Title: map – Methionine aminopeptidase (MAP) (MetAP) (EC 3.4.11.18) (Peptidase M) in Bacteroides thetaiotaomicron

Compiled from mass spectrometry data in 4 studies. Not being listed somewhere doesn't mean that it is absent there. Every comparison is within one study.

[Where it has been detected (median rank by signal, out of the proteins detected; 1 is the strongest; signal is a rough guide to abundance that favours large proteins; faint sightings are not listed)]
• cultured cells (Bacteroides thetaiotaomicron with Agathobacter rectalis): #370 of 2000 (1 study)
• cultured cells: #420 of 1900 (4 studies, 320 to 840)

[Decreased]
• mucin vs glucose as sole carbon source, in Bacteroides thetaiotaomicron VPI-5482 cultures in minimal medium: 1.9× (n=3)
• soy protein vs glucose as sole carbon source, in Bacteroides thetaiotaomicron VPI-5482 cultures in minimal medium: 1.7× (n=3)